XP_001491217.1 (cystatin-B), Equus caballus

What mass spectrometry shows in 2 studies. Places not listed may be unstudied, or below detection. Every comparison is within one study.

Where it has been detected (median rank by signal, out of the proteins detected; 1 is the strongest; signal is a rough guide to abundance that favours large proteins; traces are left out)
- conceptus: rank 280 of 730 (1 study)

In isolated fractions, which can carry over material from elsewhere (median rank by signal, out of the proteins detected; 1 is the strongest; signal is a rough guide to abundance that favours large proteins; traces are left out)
- uterine fluid, extracellular vesicles: rank 190 of 950 (1 study)

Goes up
- day 12 vs day 10 of gestation — embryos of light-breed mares — 1.6× (n=5)